OTUB1 (ubiquitinyl hydrolase 1), Equus caballus

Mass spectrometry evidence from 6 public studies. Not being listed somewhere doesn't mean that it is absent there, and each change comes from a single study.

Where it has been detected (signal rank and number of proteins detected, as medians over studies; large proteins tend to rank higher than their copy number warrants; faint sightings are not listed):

- myofibroblasts; no. 960 of 3200 (1 study)
- right ventricle; no. 1300 of 4600 (1 study)
- left ventricle; no. 1600 of 4500 (1 study)
- left atrium; no. 1500 of 3800 (2 studies, 1200 to 1700)
- right atrium; no. 1600 of 3900 (2 studies, 1200 to 1900)
- endometrium; no. 1200 of 2000 (1 study)
- superficial digital flexor tendon; no. 2000 of 4600 (1 study)
- common digital extensor tendon; no. 1900 of 3800 (1 study)
- articular cartilage; no. 1700 of 3000 (1 study)
- deep digital flexor tendon; no. 2200 of 3900 (1 study)